**PC O-16:0_22:3**

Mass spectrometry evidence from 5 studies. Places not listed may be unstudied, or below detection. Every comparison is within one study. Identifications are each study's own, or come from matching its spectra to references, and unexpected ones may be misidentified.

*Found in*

* MIA PaCa-2 cells (Homo sapiens): 2 studies
* PANC-1 cells (Homo sapiens): 2 studies
* HEK293 cells (Homo sapiens): 1 study
* dedifferentiated liposarcoma cells (Homo sapiens): 1 study